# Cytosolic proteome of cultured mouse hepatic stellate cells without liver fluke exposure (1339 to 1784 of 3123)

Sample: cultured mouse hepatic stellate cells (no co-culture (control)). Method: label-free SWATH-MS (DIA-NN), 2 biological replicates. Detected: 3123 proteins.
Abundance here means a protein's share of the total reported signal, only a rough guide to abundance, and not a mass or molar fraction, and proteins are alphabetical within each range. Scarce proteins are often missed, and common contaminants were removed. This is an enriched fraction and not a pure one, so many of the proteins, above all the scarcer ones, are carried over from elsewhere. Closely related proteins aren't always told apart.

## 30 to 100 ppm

| gene | annotated in |
| --- | --- |
| 9930111J21Rik1 |  |
| Abcc3 | basolateral cell membrane and basal cell membrane |
| Actl6a | nucleus |
| Agfg1 | nucleus and cytoplasmic vesicle |
| Ak5 | cytoplasm |
| Akap12 | cytoplasm and cytoskeleton |
| Aldh18a1 | mitochondrion |
| Ankrd17 | cytoplasm and nucleus |
| Apip | cytoplasm |
| Arg1 | cytoplasm and cytoplasmic granule |
| Ascc2 | nucleus |
| Atp6v1f | cytoplasmic vesicle and secretory vesicle |
| Atp6v1h | cytoplasmic vesicle and clathrin-coated vesicle membrane |
| Bag2 |  |
| Basp1 | cell membrane and cell projection |
| Bin1 | nucleus and cytoplasm |
| Bsg | cell membrane and photoreceptor inner segment |
| CAS1_BOVIN |  |
| Cbr1 | cytoplasm |
| Ccar1 | cytoplasm and perinuclear region |
| Ccdc9 |  |
| Cdc73 | nucleus |
| Chd4 | nucleus and cytoplasm |
| Chmp3 | cytoplasm and cytosol |
| Cip2a | cytoplasm and chromosome |
| Ckb | cytoplasm and cytosol |
| Cltb | cytoplasmic vesicle membrane and membrane |
| Cobll1 |  |
| Comt | cytoplasm and cell membrane |
| Cops7a | cytoplasm and nucleus |
| Cpd | cell membrane |
| Cpe | cytoplasmic vesicle and secretory vesicle |
| Creg1 | secreted |
| Crk | cytoplasm and cell membrane |
| Csnk1d | cytoplasm and nucleus |
| Csnk2a2 | nucleus and cytoplasm |
| Cstf2 | nucleus |
| Ctbp1 | cytoplasm and nucleus |
| Cwc22 | nucleus |
| Cyfip1 | cytoplasm and perinuclear region |
| Dbn1 | cytoplasm and cell projection |
| Dcakd |  |
| Dctn1 | cytoplasm and cytoskeleton |
| Ddt | cytoplasm |
| Dek | nucleus |
| Dlst | mitochondrion and nucleus |
| Dnm3 | cytoplasm and cytoskeleton |
| Drap1 | nucleus |
| Dync1i2 | cytoplasm and cytoskeleton |
| Dynlrb1 | cytoplasm and cytoskeleton |
| Efemp1 | secreted and extracellular space |
| Eif2b3 |  |
| Eif2b5 | cytoplasm and cytosol |
| Eif3m | cytoplasm |
| Epdr1 | lysosome and secreted |
| Etfb | mitochondrion |
| Fam114a1 | cytoplasm |
| Fam98b | nucleus and cytoplasm |
| Fbxo6 | cytoplasm |
| Fermt2 | cytoplasm and cell cortex |
| Fubp3 |  |
| Fv4 | virion membrane and cell membrane |
| Fxr2 | cytoplasm and cytoplasmic ribonucleoprotein granule |
| Gapvd1 | membrane and endosome |
| Gls | mitochondrion and cytoplasm |
| Gnl1 |  |
| Gorasp1 | Golgi |
| Gorasp2 | Golgi and endoplasmic reticulum |
| Gstm2 | cytoplasm |
| H2ac4/H2ac6/H2ac7/… | nucleus and chromosome |
| Hgs | cytoplasm and early endosome membrane |
| Hmgb3 | nucleus and chromosome |
| Hmgn2 | nucleus and cytoplasm |
| Hmox1 | endoplasmic reticulum |
| Hnrnpr |  |
| Hnrnpul2 | nucleus |
| Hsd17b12 | endoplasmic reticulum |
| Hspa14 | cytoplasm and cytosol |
| Hspa2 | cytoplasm and cytoskeleton |
| Hspa4l | cytoplasm and nucleus |
| Hspbap1 | cytoplasm |
| Hspbp1 |  |
| Hspg2 | secreted and extracellular space |
| Idh2 | mitochondrion |
| Impa2 | cytoplasm |
| Ivns1abp | cytoplasm and cytoskeleton |
| Kdm1a | nucleus and chromosome |
| Keap1 | cytoplasm and nucleus |
| Kpna1 | cytoplasm and nucleus |
| Lig1 | nucleus |
| Lman2 | Golgi |
| Lrrc59 | microsome membrane and endoplasmic reticulum |
| Lypla2 | cytoplasm |
| Map1a | cytoplasm and cytoskeleton |
| Map1s | nucleus and cytoplasm |
| Mcmbp | nucleus |
| Mdp1 |  |
| Minpp1 | endoplasmic reticulum and secreted |
| Myef2 | nucleus |
| Ncam1 | cell membrane |
| Ncapd2 | nucleus and cytoplasm |
| Ncor2 | nucleus |
| Ndufa9 | mitochondrion |
| Ndufb5 | mitochondrion |
| Neu1 | lysosome and cell membrane |
| Nln | mitochondrion and cytoplasm |
| Nob1 | nucleus |
| Nsa2 | nucleus and nucleolus |
| Nt5c3b | cytoplasm |
| Ogt | cytoplasm and nucleus |
| Osbp | cytoplasm and cytosol |
| Pabpn1 | cytoplasm and nucleus |
| Pcyt1a | cytoplasm and cytosol |
| Pcyt2 |  |
| Pdha1 | mitochondrion |
| Pdhx | mitochondrion |
| Pdk3 | mitochondrion |
| Pdxk | cytoplasm and cytosol |
| Pgrmc1 | microsome membrane and endoplasmic reticulum |
| Phax | nucleus and nucleoplasm |
| Plekho2 |  |
| Plod1 | rough endoplasmic reticulum membrane |
| Plp2 | membrane |
| Pofut1 | endoplasmic reticulum |
| Polr2a | nucleus and cytoplasm |
| Polr2b | nucleus |
| Ppat |  |
| Ppig | nucleus |
| Ppp1cc | cytoplasm and nucleus |
| Ppp1r9b | cytoplasm and cytoskeleton |
| Ppp6r3 | cytoplasm and nucleus |
| Prkag1 |  |
| Prkca | cytoplasm and cell membrane |
| Prnp | cell membrane and Golgi |
| Prps1l1 |  |
| Psmg1 | cytoplasm and endoplasmic reticulum |
| Pura | nucleus |
| Pus7 | nucleus |
| Pycr3 | cytoplasm |
| Rab2a | endoplasmic reticulum and melanosome |
| Racgap1 | nucleus and cytoplasm |
| Rbms2 | nucleus |
| Rnmt | nucleus |
| Rnps1 | nucleus and cytoplasm |
| RO60 | cytoplasm |
| Rrm2 | cytoplasm and nucleus |
| Rrp9 | nucleus and nucleolus |
| Rtf1 | nucleus and nucleoplasm |
| Rwdd1 |  |
| Scarb2 | lysosome |
| Sdha | mitochondrion |
| Sec24a | cytoplasmic vesicle and copii-coated vesicle membrane |
| Septin11 | cytoplasm and cytoskeleton |
| Sf3b6 | nucleus |
| Sfpq | nucleus and cytoplasm |
| Skp1 |  |
| Slx9 | nucleus and nucleolus |
| Smad2 | cytoplasm and nucleus |
| Smu1 | cytoplasm and nucleus |
| Smyd5 | cytoplasm |
| Snx9 | cytoplasmic vesicle membrane and cell membrane |
| Sra1 | nucleus and cytoplasm |
| Srrm1 | nucleus |
| Strip1 | cytoplasm |
| Tbc1d17 | cytoplasmic vesicle and autophagosome |
| Tiprl | cytoplasm |
| Tollip | cytoplasm and endosome |
| Tra2a | nucleus |
| transcript=augustus_masked-scaffold10x_269_pilon-processed-gene-0.18-mRNA-1 |  |
| transcript=maker-scaffold10x_2003_pilon-snap-gene-0.20-mRNA-1 |  |
| transcript=maker-scaffold10x_53_pilon-snap-gene-0.55-mRNA-1 |  |
| transcript=maker-scaffold10x_83_pilon-snap-gene-0.205-mRNA-1 |  |
| Trappc3 | Golgi and endoplasmic reticulum |
| Trmt1 | mitochondrion and nucleus |
| Ubap2l | nucleus and chromosome |
| Ube2h |  |
| Ubfd1 |  |
| Ubl4a | cytoplasm and cytosol |
| Unc119b | cell projection and cilium |
| Uprt | cytoplasm and nucleus |
| Usp7 | nucleus and cytoplasm |
| Utp25 | nucleus and nucleolus |
| Vasp | cytoplasm and cytoskeleton |
| Vdac2 | mitochondrion and membrane |
| Vps26b | cytoplasm and membrane |
| Vta1 | cytoplasm and endosome membrane |
| Washc1 | early endosome membrane and recycling endosome membrane |
| Washc5 | cytoplasm and cytosol |
| Wasl | cytoplasm and cytoskeleton |
| Wdr55 | nucleus and nucleolus |
| Xrn2 | nucleus and nucleolus |
| Ythdf1 | cytoplasm and p-body |
| Znf346 | nucleus and nucleolus |

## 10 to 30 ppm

| symbol | annotated in |
| --- | --- |
| Aak1 | cell membrane and membrane |
| Acacb/Acaca | mitochondrion |
| Acat1 | mitochondrion |
| Acin1 | nucleus and nucleoplasm |
| Acot13 | cytoplasm and cytosol |
| Acot9 | mitochondrion |
| Add1 | cytoplasm and cytoskeleton |
| Adprh |  |
| Afg2a | cytoplasm and mitochondrion |
| Akr1b10 |  |
| Alkbh5 | nucleus |
| Anapc1 |  |
| Anln | nucleus and cytoplasm |
| Ap3m1 | Golgi and cytoplasmic vesicle membrane |
| Ap3s1 | Golgi and cytoplasmic vesicle membrane |
| Arfgap1 | cytoplasm and Golgi |
| Arfip1 | Golgi |
| Arl8b | late endosome membrane and lysosome |
| Arpc5l | cytoplasm and cytoskeleton |
| Atp5f1e | mitochondrion |
| Atp5pb | mitochondrion |
| Babam2 | cytoplasm and nucleus |
| Bag3 | nucleus and cytoplasm |
| Bclaf1 | cytoplasm and nucleus |
| Bop1 | nucleus and nucleolus |
| Brd2 | nucleus and chromosome |
| Brox | nucleus |
| Bzw2 | cytoplasm |
| C3 | secreted and cell surface |
| Camk2d | cell membrane and sarcolemma |
| Carnmt1 | cytoplasm and cytosol |
| Cat | peroxisome |
| Cbr3 | cytoplasm |
| Ccdc22 | endosome and cytoplasm |
| Ccdc6 | cytoplasm and cytoskeleton |
| Ccs | cytoplasm |
| Cd2bp2 | cytoplasm and nucleus |
| Cd34 | membrane |
| Cdc42bpb | cytoplasm and cell membrane |
| Cdc5l | nucleus and cytoplasm |
| Cdk11b |  |
| Cdk9 | nucleus and cytoplasm |
| Cfap20 | nucleus and cytoplasm |
| Cggbp1 | nucleus |
| Chaf1a | nucleus |
| Cherp | cytoplasm and perinuclear region |
| Coa7 | mitochondrion |
| Cox5b | mitochondrion |
| Cpne2 | cytoplasm and nucleus |
| Cpsf2 | nucleus |
| Csnk1a1 | cytoplasm and cytoskeleton |
| Cul4a |  |
| Cul4b | cytoplasm and nucleus |
| Dbr1 | nucleus |
| Dcaf8 | nucleus and cytoplasm |
| Dck | nucleus |
| Dclk1 |  |
| Ddi2 | cytoplasm and cytosol |
| Ddx23 |  |
| Ddx27 | nucleus and nucleolus |
| Dlg1 | cell membrane and basolateral cell membrane |
| Dnajb1 | cytoplasm and nucleus |
| Dnajb2 | cytoplasm and nucleus |
| Dnajc3 | endoplasmic reticulum |
| Dtymk |  |
| Dusp3 | nucleus and cytoplasm |
| Dync1li1 | cytoplasm and chromosome |
| Echdc1 | cytoplasm and cytosol |
| Eci1 | mitochondrion |
| Eef1e1 | cytoplasm and nucleus |
| Elp3 | cytoplasm and nucleus |
| Enpp5 | secreted and membrane |
| Epb41l3 | cytoplasm and cytoskeleton |
| Ephx1 | microsome membrane and endoplasmic reticulum |
| Erbb2 | cell membrane and cell projection |
| Exosc6 | cytoplasm and nucleus |
| F10 | secreted |
| F3 | membrane |
| FAM120A | cytoplasm and cell membrane |
| Fbxo22 | cytoplasm and myofibril |
| Fhl1 | cytoplasm and nucleus |
| Flrt2 | cell membrane and endoplasmic reticulum |
| Fto | nucleus and cytoplasm |
| Fut11 | endoplasmic reticulum |
| Gemin5 | nucleus and nucleoplasm |
| Get4 | cytoplasm and cytosol |
| Gmppb | cytoplasm |
| Gna13 | membrane and melanosome |
| Gng12 | cell membrane |
| Gnl3 | nucleus and nucleolus |
| Gopc | cytoplasm and Golgi |
| Gpnmb | cell membrane and melanosome membrane |
| Grwd1 | nucleus and nucleolus |
| Gsk3b | cytoplasm and nucleus |
| Gstt1 | cytoplasm and nucleus |
| Gtf2b | nucleus and chromosome |
| Gtf2f1 | nucleus |
| Hcfc1 | nucleus and cytoplasm |
| Hdac2 | nucleus and cytoplasm |
| Herc4 | cytoplasm and cytosol |
| Hgh1 |  |
| Hmga2 | nucleus |
| Hnrnpa0 | nucleus |
| Hnrnph2 | nucleus and nucleoplasm |
| Htatsf1 | nucleus and chromosome |
| Iah1 |  |
| Idh3g | mitochondrion |
| Ifi30 | secreted and lysosome |
| Igfbp4 | secreted |
| Inf2 | cytoplasm and perinuclear region |
| Inpp1 |  |
| Ivd | mitochondrion |
| Kif1c | cytoplasm and cytoskeleton |
| Kpna6 | cytoplasm |
| Leo1 | nucleus |
| Lgmn | lysosome |
| Lipa | lysosome |
| Lonp1 | mitochondrion |
| Lrp2 | apical cell membrane and endosome lumen |
| Lrrc20 |  |
| M6pr | lysosome |
| Man2b2 | secreted |
| Map7d1 | cytoplasm and cytoskeleton |
| Metap1 | cytoplasm |
| Metap2 | cytoplasm |
| Mob4 | cytoplasm and perinuclear region |
| Mrfap1 | nucleus and cytoplasm |
| Mrpl24 | mitochondrion |
| Mrps11 | mitochondrion |
| Mthfd2 | mitochondrion |
| Mvd | cytoplasm |
| Nat10 | nucleus and nucleolus |
| Naxd | mitochondrion |
| Ncaph | nucleus and cytoplasm |
| Ncbp3 | nucleus and cytoplasm |
| Ncs1 | Golgi and postsynaptic density |
| Ndrg3 |  |
| Necap2 | cytoplasmic vesicle and clathrin-coated vesicle membrane |
| Nek7 | nucleus and cytoplasm |
| Neo1 | cell membrane |
| Niban1 | cytoplasm and membrane |
| Nid1 | secreted and extracellular space |
| Nid2 | secreted and extracellular space |
| Nisch | cell membrane and cytoplasm |
| Nit2 | cytoplasm |
| Nomo1 | endoplasmic reticulum |
| Nop2 | nucleus and nucleolus |
| Nrp2 | membrane |
| Nsrp1 | nucleus |
| Ntmt1 | nucleus |
| Nub1 | nucleus |
| Paf1 | nucleus |
| Pakap |  |
| Papss1 |  |
| Parp1 | chromosome and nucleus |
| Pdhb | mitochondrion |
| Pdp1 | mitochondrion |
| Phpt1 | cytoplasm |
| Picalm | cell membrane and membrane |
| Plcb3 | cytoplasm and membrane |
| Plce1 | cytoplasm and cytosol |
| Pml | nucleus and nucleoplasm |
| Pola2 | nucleus |
| Polb | nucleus and cytoplasm |
| Pole3 | nucleus |
| Polr2g | nucleus |
| Pop1 |  |
| Por | endoplasmic reticulum |
| Ppfibp1 | cytoplasm and cell cortex |
| Ppie | nucleus |
| Ppm1f |  |
| Ppp4r2 | cytoplasm and cytoskeleton |
| Ppp4r3b | cytoplasm and cytoskeleton |
| Ppt2 | lysosome |
| Prkar2a | cytoplasm and cell membrane |
| Prps1 |  |
| Prrc2a | cytoplasm and nucleus |
| Psme3ip1 | nucleus |
| Psmg4 |  |
| Ptgs2 | microsome membrane and endoplasmic reticulum |
| Ptpn23 | nucleus and cytoplasm |
| Q9D937 |  |
| Rab10 | cytoplasmic vesicle membrane and Golgi |
| Rab21 | endoplasmic reticulum and Golgi |
| Rab4b | cell membrane and early endosome membrane |
| Ranbp2 | nucleus and nuclear pore complex |
| Rbmx | nucleus |
| Rbmxl1 | nucleus |
| Rcn2 | endoplasmic reticulum |
| Reep5 |  |
| Rela | nucleus and cytoplasm |
| Reps1 | membrane and clathrin-coated pit |
| Rfc5 | nucleus |
| Rnaseh2a | nucleus |
| Rnpep | secreted |
| Rock2 | cytoplasm and cell membrane |
| Rpa3 | nucleus |
| Rpap3 |  |
| Rraga | cytoplasm and nucleus |
| Sar1b | endoplasmic reticulum and Golgi |
| Scrn1 | cytoplasm |
| Scyl1 | cytoplasm and cytoskeleton |
| Sdcbp | cell junction and focal adhesion |
| Sec23ip | cytoplasmic vesicle and copii-coated vesicle membrane |
| Sec24b |  |
| Sec24d |  |
| Serpinb9b |  |
| Sfr1 | nucleus |
| Sh3glb1 | cytoplasm and Golgi |
| Smarcc1/Smarcc2 | nucleus and cytoplasm |
| Smndc1 | nucleus and cajal body |
| Snx6 | early endosome membrane and cytoplasmic vesicle |
| Spag7 | nucleus |
| Specc1 | nucleus and membrane |
| Srsf11 |  |
| Stat6 | cytoplasm and nucleus |
| Stau1 | cytoplasm and rough endoplasmic reticulum |
| Sucla2 | mitochondrion |
| Suclg1 | mitochondrion |
| Supt4h1a/Supt4h1b | nucleus |
| Tfrc | cell membrane and melanosome |
| Tns3 | cell junction and focal adhesion |
| transcript=maker-scaffold10x_142_pilon-snap-gene-0.84-mRNA-1 |  |
| transcript=maker-scaffold10x_239_pilon-snap-gene-0.4-mRNA-1 |  |
| transcript=maker-scaffold10x_720_pilon-snap-gene-0.15-mRNA-1 |  |
| Trip10 | cytoplasm and cytoskeleton |
| Trmt2a | cytoplasm and cytosol |
| Trmt6 | nucleus |
| Tsen34 | nucleus and nucleolus |
| Tsfm | mitochondrion |
| Tspan3 | membrane |
| Ttc1 |  |
| Tufm | mitochondrion |
| Txlna |  |
| Ube2v1 | nucleus |
| Ube3a | cytoplasm and nucleus |
| Ubl7 |  |
| Uck2 |  |
| Urod | cytoplasm and cytosol |
| Usp15 | cytoplasm and nucleus |
| Usp33 | cytoplasm and perinuclear region |
| Usp39 | nucleus |
| Vac14 | endosome membrane and microsome membrane |
| Vdac1 | mitochondrion and cell membrane |
| Washc3 | early endosome |
| Washc4 | early endosome |
| Wdhd1 | nucleus and nucleoplasm |
| Wdr12 | nucleus and nucleolus |
| Wdr18 | nucleus and nucleolus |
| Wdr36 |  |
| Wdr77 | nucleus and cytoplasm |
| Xrcc5 | nucleus and nucleolus |
| Zc3h18 | nucleus |